Porphobilinogen deaminase (hemC), Helicobacter pylori

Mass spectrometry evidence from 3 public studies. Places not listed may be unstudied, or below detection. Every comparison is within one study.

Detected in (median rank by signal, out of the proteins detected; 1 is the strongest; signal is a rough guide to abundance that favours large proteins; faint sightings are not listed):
• cultured cells | no. 510 of 1100 (3 studies, 280 to 660)

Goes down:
• trypsin shaving vs no trypsin, 10 min, unfixed cells, in shaving supernatant of live Helicobacter pylori strain J99 cells: 1.6x (n=4)
• trypsin shaving vs no trypsin, 20 min, unfixed cells, in shaving supernatant of live Helicobacter pylori strain J99 cells: 1.6x (n=4)